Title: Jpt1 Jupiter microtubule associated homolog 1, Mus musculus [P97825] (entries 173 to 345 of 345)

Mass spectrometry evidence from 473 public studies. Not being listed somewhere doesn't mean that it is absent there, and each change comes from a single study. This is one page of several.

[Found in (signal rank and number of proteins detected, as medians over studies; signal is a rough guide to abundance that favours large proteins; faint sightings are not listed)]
- bone marrow-derived dendritic cells (Mus musculus with Murine coronavirus)	no. 1800 of 2600 (1 study)
- corpus callosum	no. 2500 of 5100 (2 studies, 1000 to 4000)
- gastruloids	no. 2500 of 5000 (1 study)
- fibroblasts	no. 2900 of 6400 (2 studies, 1400 to 4300)
- splenic red pulp macrophages	no. 2900 of 6400 (1 study)
- thalamus	no. 3400 of 8800 (1 study)
- Th17 cells	no. 2400 of 4600 (2 studies, 940 to 3900)
- spinal cord	no. 2100 of 3500 (3 studies, 1700 to 4100)
- lung neutrophils	no. 2300 of 3800 (1 study)
- spinal cord neural stem cells	no. 2700 of 5400 (1 study)
- KP-1 cells	no. 2300 of 3600 (1 study)
- forepaw	no. 2200 of 3500 (1 study)
- colon epithelial cells	no. 3200 of 6800 (3 studies, 620 to 3900)
- MIN6 cells	no. 3600 of 8300 (1 study)
- microglia	no. 3100 of 6000 (5 studies, 2500 to 4200)
- cortical GFP-negative cells	no. 2700 of 4700 (1 study)
- gastrocnemius muscle	no. 2800 of 4700 (2 studies, 2100 to 3400)
- B cells	no. 3400 of 6800 (2 studies, 2000 to 4700)
- B16 cells	no. 3100 of 5600 (1 study)
- pericytes	no. 3000 of 5000 (1 study)
- kidney	no. 3500 of 6700 (4 studies, 540 to 4900)
- brain endothelial cells	no. 2800 of 4300 (1 study)
- Th2 cells	no. 3600 of 7200 (2 studies, 3500 to 3800)
- proximal colon	no. 3300 of 5900 (1 study)
- primary hepatocytes	no. 3100 of 4900 (2 studies, 2900 to 3300)
- lung	no. 3600 of 6300 (11 studies, middle half 2500 to 4200)
- ileum	no. 3600 of 6100 (1 study)
- hepatocytes	no. 3500 of 5800 (2 studies, 2300 to 4800)
- cerebellum	no. 3600 of 6000 (3 studies, 580 to 3800)
- dorsal root ganglion	no. 4400 of 8800 (2 studies, 3500 to 5400)
- liver sinusoidal endothelial cells	no. 3900 of 6500 (1 study)
- colon epithelium (Mus musculus with Citrobacter rodentium)	no. 3900 of 6300 (1 study)
- LLC cells	no. 3600 of 5500 (1 study)
- diaphragm	no. 3800 of 6100 (1 study)
- liver	no. 4000 of 6400 (11 studies, middle half 2600 to 4400)
- pancreatic islets	no. 4300 of 7000 (2 studies, 3700 to 4900)
- spinal cord macrophages	no. 4700 of 8400 (1 study)
- MH22a cells	no. 4100 of 6300 (1 study)
- jejunum	no. 4300 of 6700 (2 studies, 1800 to 6800)
- intestinal epithelial cells	no. 4900 of 7300 (1 study)
- mammary xenograft tumor (Homo sapiens with Mus musculus)	no. 5300 of 8100 (1 study)

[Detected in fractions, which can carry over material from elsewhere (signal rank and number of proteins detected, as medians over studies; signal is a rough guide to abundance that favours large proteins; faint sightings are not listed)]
- iKras PDAC cells, OOPS organic phase	no. 75 of 2600 (1 study)
- cortical neuron neurites, neurites	no. 380 of 4500 (1 study)
- liver, cytoplasm	no. 510 of 6600 (1 study)
- cortical neuron soma, soma	no. 620 of 5800 (1 study)
- bone marrow, cytoplasm	no. 700 of 7300 (1 study)
- cancer-associated fibroblasts, culture medium	no. 750 of 3400 (1 study)
- frontal cortex, synaptosomes	no. 710 of 3000 (1 study)
- astrocytes, culture medium	no. 810 of 3400 (1 study)
- hepatic stellate cells, cytosol	no. 800 of 3100 (1 study)
- embryonic stem cells, cytosol	no. 880 of 3300 (1 study)
- bone marrow neutrophils, neutrophil extracellular traps	no. 1200 of 4600 (1 study)

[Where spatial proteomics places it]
- cytosol	E14TG2a cells

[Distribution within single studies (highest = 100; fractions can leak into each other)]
- spleen 100, telencephalon 41, heart 23, lung 22, down to liver 13
- thymus 100, spleen 41, lung 31
- MII oocytes 100, late 2-cell embryo 16, late 1-cell embryo 15, 4-cell embryo 12, down to 8-cell embryo 6
- brain 100, kidney 27, liver 26
- dorsal root ganglion 100, paw skin 53, dorsal spinal cord 33, sciatic nerve 27
- fractions of neural stem cells: cytosol 100, whole 25, nucleus 4

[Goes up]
- activated vs naive, in primary B cells from mouse lymph nodes: 3x (n=3)
- anti-CD40 (40 h) vs naive, in B cells purified from lymph nodes of adult C57BL/6 mice: 1.8x (n=3)
- anti-CD40 + IL-4 (40 h) vs naive, in B cells purified from lymph nodes of adult C57BL/6 mice: 1.6x (n=3)
- anti-IgM (40 h) vs naive, in B cells purified from lymph nodes of adult C57BL/6 mice: 1.9x (n=3)
- anti-IgM + anti-CD40 (40 h) vs naive, in B cells purified from lymph nodes of adult C57BL/6 mice: 2.1x (n=3); this study has 2 more such comparisons
- LPS (10 ng/ml, 24 h) vs untreated, in bone marrow-derived macrophages differentiated in vitro with M-CSF from C57BL/6J mice: 1.6x (n=4)
- neonatal vs normal-hearing adult, in cochleae of male BALB/c mice vs cochleae of adult male BALB/c mice: quantified only in Neonate (n=3)
- spared nerve injury vs sham, 14 days after surgery, in L3-5 dorsal root ganglia of 4-week-old female mice: 1.6x (n=5)
- 48 h vs 0 h, in mouse embryonic stem cell-derived gastruloids: 1.9x (n=3)
- heterozygous Chchd10 mutant knock-in vs wild type, in heart tissue of mice: 1.4x (n=4)
- AAV wild-type Rbm20 vs PBS, in wild-type mice, in hearts of mice: 1.8x (n=4)
- LPS (24 h) vs untreated, in immortalized mouse macrophages (wild type): 1.9x (n=3)
- high-fat diet-induced obesity vs chow-fed control, in inguinal white adipose tissue of adult male C57BL/6J mice: 2.1x (n=5)
- CCl4 vs olive oil control, in liver of male C57BL/6 mice: 2x (n=3)
- MYC-driven hepatocellular carcinoma (MYC on) vs normal liver (MYC off), in liver of LAP-tTA/tetO-MYC mice: 3.7x (n=9)
- advanced NASH (fibrotic) vs normal, in liver of mice: 4.6x (n=8)
- HCC recurrence vs no recurrence, in distant normal liver tissue of mice with hepatocellular carcinoma: 1.9x (n=7)
- E15.5 vs E14, in neocortex lysate of CD-1 mice: 1.7x (n=3)
- postnatal day 5 vs day 2, in oocytes isolated from mouse ovaries: 2.5x (n=6)
- postnatal day 15 vs day 10, in oocytes isolated from mouse ovaries: 1.6x (n=6)
- chronic hypoxia vs standard chow diet (normoxia), in right ventricle of adult mice: 3.7x (n=4)
- 14-week-old vs 4-week-old females, in sciatic nerve of C57BL/6J mice: 2.1x (n=3)
- spared nerve injury vs sham surgery, 14 days after, in sciatic nerve of 4-week-old female mice: 2.3x (n=5)
- spared nerve injury vs sham surgery, 7 days after, in sciatic nerve of 4-week-old male mice: 1.7x (n=6)
- spared nerve injury vs sham surgery, 14 days after, in sciatic nerve of 4-week-old male mice: 1.8x (n=6)
- early diplotene vs late pachytene spermatocytes, in sorted male germ cells from mouse testis: 1.6x (n=3)

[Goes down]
- trametinib plus nintedanib (3 days) vs untreated, in secreted proteins in concentrated culture supernatant of mouse 9091 pancreatic cancer cells: 1.8x (n=3)
- trametinib plus nintedanib (7 days) vs untreated, in secreted proteins in concentrated culture supernatant of mouse 9091 pancreatic cancer cells: 1.5x (n=3)
- rapamycin vs no rapamycin, both with anti-IgM + anti-CD40 + IL-4, in primary B cells from mouse lymph nodes, activated in culture: 1.6x (n=3)
- TLR9 ligand added vs none, in wild-type B cells stimulated with anti-IgM and anti-CD40, in splenic CD23+ B cells from mice, purified and stimulated in vitro: 1.4x (n=4)
- TLR9 ligand added vs none, in Rock1 knockout B cells stimulated with anti-IgM and anti-CD40, in splenic CD23+ B cells from mice, purified and stimulated in vitro: 1.5x (n=4)
- blastocyst vs full-grown oocyte, in blastocysts from C57BL/6J female x PWK/PhJ male mice, cultured in vitro from 8-cell embryos vs full-grown oocytes of C57BL/6J female mice: 2.4x (n=2)
- 4 weeks vs 1 week of age, in brain of C57BL/6J mice: 6x (n=9)
- CD3/CD28 activation for 24 h vs non-stimulated, empty vector, in primary CD4+ T cells from mice transduced with an empty vector: 2x (n=4)
- CD3/CD28 activation for 48 h vs non-stimulated, empty vector, in primary CD4+ T cells from mice transduced with an empty vector: 2.4x (n=4)
- Ant2 knockout vs wild type, in CD8 T cells from spleen of mice: quantified only in Wild type (n=5)
- germ-free vs conventional microbiota, in cecum of adult female C57BL/6J mice: 2.3x (n=7)
- CRM12 C. rodentium-attached cells (6 dpi) vs uninfected, in EpCAM+ colonic epithelial cells sorted from distal colon of C57BL/6 mice: 1.4x (n=3)
- C. rodentium-attached vs non-attached cells, CRM12 infection at 6 dpi, in EpCAM+ colonic epithelial cells sorted from distal colon of C57BL/6 mice: 1.5x (n=3)
- ZNG1 mutant vs wild type, both with Beng50, in cultured mouse cells with mutant ZNG1 vs cultured mouse cells with wild-type ZNG1: 3.9x (n=4)
- Ctu1 knockout vs control, both DMSO, in mouse EPP2 pancreatic cancer cells with doxycycline-induced Cas9: 1.5x (n=5)
- Elp3 knockout vs control, both DMSO, in mouse EPP2 pancreatic cancer cells with doxycycline-induced Cas9: 1.9x (n=5)
- Elp3 knockout vs control, both with 50 nM rapamycin, in mouse EPP2 pancreatic cancer cells with doxycycline-induced Cas9: 2.6x (n=5)
- 50 nM rapamycin (40 h) vs DMSO in Elp3 knockout cells, in mouse EPP2 pancreatic cancer cells with doxycycline-induced Cas9: 2x (n=5)
- cyclopiazonic acid (36 h) vs untreated, in cranial motor neurons induced from mouse embryonic stem cells: 2.3x (n=2)
- hypoxia (10% O2) 48 h vs normoxia, in mouse HL-1 cardiomyocyte cells: 7.8x (n=3)
- day 4 neutrophils vs day 0 progenitors, control cells, in neutrophils differentiated from mouse Hoxb8 cells for 4 days vs mouse Hoxb8 cell-derived progenitors, before differentiation: 3.7x (n=3)
- differentiated enterocyte-like state (Wnt inhibition with IWP-2) vs crypt-like state (Wnt stimulation with CHIR99021), in mini-gut organoids grown from mouse Lgr5+ intestinal stem cells in Matrigel: 2.2x (n=3)
- differentiated (Wnt inhibition, IWP-2) vs crypt-like (Wnt stimulation, CHIR99021), in mini-gut organoids grown in Matrigel from mouse Lgr5+ intestinal stem cells: 2.2x (n=3)
- 4 weeks vs 1 week of age, in kidney of C57BL/6J mice: 4x (n=10)
- late 1-cell embryo vs MII oocyte, in mouse oocytes and preimplantation embryos: 4.3x (n=3)
- NPLC0393 vs no NPLC0393, both with CCl4, in liver of male C57BL/6 mice: 1.9x (n=3)
- 4 weeks vs 1 week of age, in liver of C57BL/6J mice: 2x (n=10)
- osmotic stress (sucrose 450 mosm/L, 24 h) vs control medium, both Bpgm knockdown, in mouse embryonic fibroblast (MEF) cells: 2.5x (n=5)
- cycloheximide vs control, in mouse NIH/3T3 fibroblasts: 3.9x (n=4)
- homozygous Pdx1 P33T mutation vs wild type, in isolated pancreatic islets of 14-week-old male chow-fed C57BL/6N mice, cultured 24-48 h: 1.8x (n=6)
- 24 h 2D culture of primary hepatocytes vs whole liver, in primary hepatocytes isolated from liver of adult male C57BL/6NTac mice and 2D-cultured vs liver of adult male C57BL/6NTac mice: 1.8x (n=8)
- DMXAA (4 h) vs DMSO, in serum-free conditioned medium of mouse RAW264.7 macrophage cells: 1.7x (n=3)
- Maea conditional knockout vs wild type, in sorted blood reticulocytes of mice: 1.3x (n=3)
- AdipoR1 knockout vs wild type, in neural retina of mice: quantified only in WT retina (n=6)
- dietary restriction vs ad libitum feeding, in small intestinal crypts of young mice: 1.9x (n=4)
- zygotene vs leptotene spermatocytes, in sorted male germ cells from mouse testis: 1.7x (n=3)
- fluvastatin pre-treatment vs none, both LPS + IL-4 in normal medium, in splenic B cells from adult C57BL/6J mice: 2.3x (n=4)
- NHWD870 (4 mg/kg, 3 weeks) vs untreated, in testis of six-week-old male C57 mice: 1.4x (n=3)

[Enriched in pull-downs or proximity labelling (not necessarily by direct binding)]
- TH-Cre;Rosa26-TurboID biotinylated-protein pull-down vs wild-type without TurboID, in streptavidin pull-downs from brainstem of adult mice: quantified only in TurboID mice (n=3)
- Advillin-Cre TurboID vs Cre-negative control, both given biotin water, in streptavidin pull-downs from L3-L5 dorsal root ganglia of adult mice fed biotin water: 7x (n=8)
- AP-2α pull-down vs control IgG, in anti-AP-2α pull-downs from embryonic mouse telencephalon (cortex) lysates vs anti-IgG pull-downs from embryonic mouse telencephalon (cortex) lysates: quantified only in AP-2α pull-down (n=5)
- MCM2-TurboID pull-down vs control, in streptavidin pull-downs of biotinylated proteins from S-phase synchronized mouse NIH3T3 cells: 3.7x (n=2)

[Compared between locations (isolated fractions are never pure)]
- CD11b-high vs CD11b-low precursors, both from control mice, in Mus musculus bone marrow monocytes: 1.6x higher (n=4)
- brain capillary fraction vs whole brain lysate, in Mus musculus: 2.2x lower (n=4)
- GFP-positive interneurons vs GFP-negative cells, both from sham mice, in Mus musculus: 4.6x higher (n=6)
- GFP-positive interneurons vs GFP-negative cells, both sham, in Mus musculus: 4.4x higher (n=6)
- dorsal spinal cord vs dorsal root ganglia, in Mus musculus: 3x lower (n=6)
- kidney vs brain, in Mus musculus: 3.7x lower (n=2)
- left atrium vs left ventricle, in heart tissue of mice: 1.6x lower (n=3)
- Lgr5-high cells vs Lgr5-low cells, in Mus musculus: 1.9x higher (n=12)
- liver vs brain, in Mus musculus: 3.8x lower (n=2)
- lung vs kidney, in Mus musculus: quantified only in lung (n=3)
- nucleus vs whole cell input, in mouse neural stem cells: 6.2x lower (n=4)
- nucleus vs cytosol, in mouse neural stem cells: 23x lower (n=4)
- pDC vs cDC2, in Mus musculus: 6.6x higher (n=4)
- right atrium vs right ventricle, in heart tissue of mice: 1.8x lower (n=3)
- epithelial cell-enriched fraction vs whole jejunum tissue, in Mus musculus: 1.6x lower (n=9)
- thymus vs spleen, in Mus musculus: 2.1x higher (n=3)

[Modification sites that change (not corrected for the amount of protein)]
- S131 phosphorylation (P97825): BCNU and auranofin (2 h) vs untreated, both stimulated with insulin, in 3T3-L1 adipocytes differentiated in culture from fibroblasts: 1.6x higher (n=4)
- S131 phosphorylation (P97825): insulin stimulation vs no insulin, both untreated, in 3T3-L1 adipocytes differentiated in culture from fibroblasts: 2.1x higher (n=4)
- S131 phosphorylation (P97825): insulin (100 nM, 10 min) vs no insulin, in control cells, in mouse 3T3-L1 adipocytes differentiated in culture: 2.4x higher (n=6)
- S131 phosphorylation (P97825): insulin (100 nM, 10 min) vs no insulin, in MPQ-treated cells, in mouse 3T3-L1 adipocytes differentiated in culture: 2.5x higher (n=4)
- S131 phosphorylation (P97825): TNF vs untreated, both unstimulated, in mouse 3T3-L1 adipocytes differentiated in culture: 2x higher (n=4)
- S131 phosphorylation (P97825): ruxolitinib and EPO vs EPO alone, wild-type JAK2, in mouse Ba/F3 pro-B cells expressing JAK2: 1.6x lower (n=4)
- S131 phosphorylation (P97825): MEK inhibitor vs DMSO, in mouse Ba/F3 pro-B cells expressing JAK2 V617F: 1.6x lower (n=4)
- S131 phosphorylation (P97825): day 3 vs day 1 after plating, Erk1 R84H, in mouse NIH3T3 cell clones stably expressing human Erk1: 2.5x lower (n=3)
- S140 phosphorylation (P97825): insulin (100 nM, 10 min) vs no insulin, in control cells, in mouse 3T3-L1 adipocytes differentiated in culture: 3.2x higher (n=6)
- S17 phosphorylation (P97825): Ybx1 shRNA knockdown vs non-targeting shRNA, in mouse Ba/F3 pro-B cells expressing JAK2 V617F: 1.6x higher (n=4)
- S70 phosphorylation (P97825): JAK2 V617F vs wild-type JAK2, both untreated, in mouse Ba/F3 pro-B cells expressing JAK2: quantified only in WT untreated (n=4)
- S70 phosphorylation (P97825): EPO vs untreated, wild-type JAK2, in mouse Ba/F3 pro-B cells expressing JAK2: quantified only in WT untreated (n=4)
- S77 phosphorylation (P97825): Ybx1 shRNA knockdown vs non-targeting shRNA, in mouse Ba/F3 pro-B cells expressing JAK2 V617F: 2.1x higher (n=4)
- S79 phosphorylation (P97825): JAK2 V617F vs wild-type JAK2, both untreated, in mouse Ba/F3 pro-B cells expressing JAK2: 2.3x lower (n=4)
- S79 phosphorylation (P97825): EPO vs untreated, wild-type JAK2, in mouse Ba/F3 pro-B cells expressing JAK2: 2.7x lower (n=4)
- S87 phosphorylation (P97825): BCNU and auranofin (2 h) vs untreated, both without insulin, in 3T3-L1 adipocytes differentiated in culture from fibroblasts: 2.9x higher (n=4)
- S87 phosphorylation (P97825): BCNU and auranofin (2 h) vs untreated, both stimulated with insulin, in 3T3-L1 adipocytes differentiated in culture from fibroblasts: 2.4x higher (n=4)
- S87 phosphorylation (P97825): TNF vs untreated, both insulin-stimulated, in mouse 3T3-L1 adipocytes differentiated in culture: 2.4x higher (n=4)
- S87 phosphorylation (P97825): TNF vs untreated, both unstimulated, in mouse 3T3-L1 adipocytes differentiated in culture: 2.4x higher (n=4)
- S87 phosphorylation (P97825): etoposide (0.5 µM, 4 h) vs untreated, in mouse embryonic stem cells grown in SILAC medium: 1.9x higher (n=2)
- S87 phosphorylation (P97825): 11,12-EET vs DMSO vehicle, 5 min, in mouse Hepa 1-6 hepatoma cells: 1.6x higher (n=4)
- S87 phosphorylation (P97825): long-acting glucagon analogue vs vehicle, chow diet, in liver of mice: 1.8x higher (n=4)
- S87 phosphorylation (P97825): p38a deletion (4-hydroxytamoxifen) vs ethanol vehicle, in mouse mammary tumour cells with a conditional p38a (Mapk14) allele, SILAC-labelled cultures, phosphopeptide-enriched: 3.4x lower (n=7)
- S87 phosphorylation (P97825): day 3 vs day 1 after plating, wild-type Erk1, in mouse NIH3T3 cell clones stably expressing human Erk1: 2.3x higher (n=3)
- S87 phosphorylation (P97825): day 3 vs day 1 after plating, Erk1 R84S, in mouse NIH3T3 cell clones stably expressing human Erk1: 2.2x higher (n=3)
- S87 phosphorylation (P97825): BVD-523 vs no inhibitor, Erk1 R84S, day 3, in mouse NIH3T3 cell clones stably expressing human Erk1: 1.9x higher (n=3)
- S88 phosphorylation (P97825): 32 °C vs 37 °C, both in 350 mOsm/l medium, in quiescent primary lung fibroblasts from mice, grown to confluence in culture: 1.8x lower (n=2)
- S92 phosphorylation (P97825): JAK2 V617F vs wild-type JAK2, both untreated, in mouse Ba/F3 pro-B cells expressing JAK2: quantified only in V617F untreated (n=4)
- T54 phosphorylation (P97825): HBSS starvation (1 h) vs fed DMEM, in ULK1-re-expressing cells, in ULK1/ULK2 double knockout mouse embryonic fibroblasts: 1.9x lower (n=5)
- T54 phosphorylation (P97825): etoposide (0.5 µM, 4 h) vs untreated, in mouse embryonic stem cells grown in SILAC medium: 1.8x lower (n=2)